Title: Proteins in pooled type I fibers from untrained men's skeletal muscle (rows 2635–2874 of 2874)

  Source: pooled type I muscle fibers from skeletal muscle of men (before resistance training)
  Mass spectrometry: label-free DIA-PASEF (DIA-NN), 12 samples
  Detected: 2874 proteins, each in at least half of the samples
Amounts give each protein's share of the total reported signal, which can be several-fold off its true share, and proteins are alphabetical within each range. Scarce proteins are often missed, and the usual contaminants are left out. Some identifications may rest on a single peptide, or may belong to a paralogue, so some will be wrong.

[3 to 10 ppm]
  ABCC9 [O60706]
  ABRACL [Q9P1F3]
  ACLY [P53396]
  ACOT8 [O14734]
  ADIRF [Q15847]
  AGBL1 [Q96MI9]
  AGPAT3 [Q9NRZ7]
  AGT [P01019]
  AHCYL1 [O43865]
  AIP [O00170]
  AK6 [Q9Y3D8]
  AKAP7 [Q9P0M2]
  AP1G1 [O43747]
  API5 [Q9BZZ5]
  APOC3 [P02656]
  APOL2 [Q9BQE5]
  ARFIP1 [P53367]
  ARHGAP10 [A1A4S6]
  ARHGEF6 [Q15052]
  ARL8A [Q96BM9]
  ARMC6 [Q6NXE6]
  ARPP19 [P56211]
  ASB10 [Q8WXI3]
  ASPSCR1 [Q9BZE9]
  ATP6V0D1 [P61421]
  ATP6V1D [Q9Y5K8]
  BCAP29 [Q9UHQ4]
  C12orf57 [Q99622]
  C1orf50 [Q9BV19]
  CAVIN3 [Q969G5]
  CCDC134 [Q9H6E4]
  CCDC28B [Q9BUN5]
  CCDC47 [Q96A33]
  CD81 [P60033]
  CDC123 [O75794]
  CDK16 [Q00536]
  CHMP3 [Q9Y3E7]
  CHMP4B [Q9H444]
  CILP [O75339]
  CKAP5 [Q14008]
  CMAS [Q8NFW8]
  CNIH4 [Q9P003]
  COG2 [Q14746]
  COLGALT1 [Q8NBJ5]
  COPS7B [Q9H9Q2]
  CORO1C [Q9ULV4]
  CPSF7 [Q8N684]
  CRBN [Q96SW2]
  CTNND1 [O60716]
  CTSC [P53634]
  DENND10 [Q8TCE6]
  DHPS [P49366]
  DPH6 [Q7L8W6]
  DPP7 [Q9UHL4]
  DRG1 [Q9Y295]
  DYNC1I1 [O14576]
  EMC10 [Q5UCC4]
  ENPP1 [P22413]
  EPB42 [P16452]
  EPS15 [P42566]
  EPS15L1 [Q9UBC2]
  ERGIC1 [Q969X5]
  FBXO40 [Q9UH90]
  FDXR [P22570]
  GABARAPL2 [P60520]
  GABPA [Q06546]
  GAPVD1 [Q14C86]
  GMPR2 [Q9P2T1]
  GON7 [Q9BXV9]
  GSTT2 [P0CG29]
  HBQ1 [P09105]
  HBS1L [Q9Y450]
  HRAS [P01112]
  HYCC1 [Q9BYI3]
  IFT70B [Q8N4P2]
  IGHV3-30 [P01768]
  ISCU [Q9H1K1]
  JPT2 [Q9H910]
  KDSR [Q06136]
  KIAA1191 [Q96A73]
  LNPEP [Q9UIQ6]
  LSM3 [P62310]
  LSMEM1 [Q8N8F7]
  LTN1 [O94822]
  LYRM4 [Q9HD34]
  MANF [P55145]
  MESD [Q14696]
  MGMT [P16455]
  MIA3 [Q5JRA6]
  MIPEP [Q99797]
  MMAA [Q8IVH4]
  MOCS3 [O95396]
  MPDU1 [O75352]
  MRC2 [Q9UBG0]
  MRPL30 [Q8TCC3]
  MRPL47 [Q9HD33]
  MRPS10 [P82664]
  MRPS12 [O15235]
  MRPS14 [O60783]
  MRPS5 [P82675]
  MRPS9 [P82933]
  MT-ND3 [P03897]
  MT-ND4 [P03905]
  MTFMT [Q96DP5]
  MVP [Q14764]
  MYO1B [O43795]
  NASP [P49321]
  NCEH1 [Q6PIU2]
  NEDD4 [P46934]
  NMT1 [P30419]
  NRP1 [O14786]
  NUBP1 [P53384]
  NUP155 [O75694]
  ODR4 [Q5SWX8]
  OMA1 [Q96E52]
  OSBPL9 [Q96SU4]
  OSTC [Q9NRP0]
  OTUD4 [Q01804]
  OXA1L [Q15070]
  PALM2AKAP2 [Q9Y2D5]
  PANX1 [Q96RD7]
  PARS2 [Q7L3T8]
  PATJ [Q8NI35]
  PCDH1 [Q08174]
  PDHA2 [P29803]
  PEX14 [O75381]
  PHKA2 [P46019]
  PHYH [O14832]
  PLBD2 [Q8NHP8]
  PLCB1 [Q9NQ66]
  PLCG1 [P19174]
  PLXDC2 [Q6UX71]
  PM20D2 [Q8IYS1]
  PNPLA2 [Q96AD5]
  POGLUT3 [Q7Z4H8]
  POLR2H [P52434]
  POLR2I [P36954]
  POSTN [Q15063]
  PPCDC [Q96CD2]
  PPOX [P50336]
  PPP1R3D [O95685]
  PPP6C [O00743]
  PPP6R1 [Q9UPN7]
  PPP6R2 [O75170]
  PPTC7 [Q8NI37]
  PSMB9 [P28065]
  PTGR3 [Q8N4Q0]
  PTMA [P06454]
  PVR [P15151]
  PXDN [Q92626]
  QRICH1 [Q2TAL8]
  RAE1 [P78406]
  RASA4 [O43374]
  RING1 [Q06587]
  RMND5A [Q9H871]
  RPL19 [P84098]
  RPL32 [P62910]
  RPS24 [P62847]
  RPS6KB2 [Q9UBS0]
  RUVBL2 [Q9Y230]
  SCAPER [Q9BY12]
  SCLY [Q96I15]
  SCRIB [Q14160]
  SF3B5 [Q9BWJ5]
  SH3KBP1 [Q96B97]
  SIL1 [Q9H173]
  SIPA1 [Q96FS4]
  SKIC2 [Q15477]
  SLC25A5 [P05141]
  SMARCC2 [Q8TAQ2]
  SNCA [P37840]
  SNX1 [Q13596]
  SORBS3 [O60504]
  SPCS1 [Q9Y6A9]
  SQOR [Q9Y6N5]
  SRGAP3 [O43295]
  SRP14 [P37108]
  SRPRA [P08240]
  SRSF10 [O75494]
  STARD10 [Q9Y365]
  STAU2 [Q9NUL3]
  STEAP4 [Q687X5]
  STRN [O43815]
  STX5 [Q13190]
  STX7 [O15400]
  TARS1 [P26639]
  TBCEL [Q5QJ74]
  THBS4 [P35443]
  THOC3 [Q96J01]
  THTPA [Q9BU02]
  TIMM17A [Q99595]
  TM9SF3 [Q9HD45]
  TMED2 [Q15363]
  TMEM186 [Q96B77]
  TMOD3 [Q9NYL9]
  TMUB1 [Q9BVT8]
  TNFAIP2 [Q03169]
  TOR1AIP2 [Q8NFQ8]
  TPD52 [P55327]
  TPRKB [Q9Y3C4]
  TRIM47 [Q96LD4]
  TRMU [O75648]
  TRPT1 [Q86TN4]
  TXNDC9 [O14530]
  UAP1L1 [Q3KQV9]
  UBFD1 [O14562]
  UFL1 [O94874]
  USP19 [O94966]
  VPS13A [Q96RL7]
  VWA1 [Q6PCB0]
  WASHC2C [Q9Y4E1]
  WDR26 [Q9H7D7]
  XPO7 [Q9UIA9]
  YAP1 [P46937]

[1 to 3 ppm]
  ABCA8 [O94911]
  ACTG1 [P63261]
  ADISSP [Q9GZN8]
  ARMC10 [Q8N2F6]
  DNAJB6 [O75190]
  EIF1AY [O14602]
  GALNT2 [Q10471]
  GNAI3 [P08754]
  IGHV4-61 [A0A0C4DH41]
  MLF2 [Q15773]
  MRPL21 [Q7Z2W9]
  MT1X [P80297]
  MTIF3 [Q9H2K0]
  NTPCR [Q9BSD7]
  OSTF1 [Q92882]
  PECAM1 [P16284]
  PEX19 [P40855]
  RANBP6 [O60518]
  RILPL1 [Q5EBL4]
  RPL37A [P61513]
  SMAP [O00193]
  STAMBP [O95630]
  TIMM23 [O14925]
  UBE2V1 [Q13404]
  YBX1 [P67809]

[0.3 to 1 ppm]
  ROMO1 [P60602]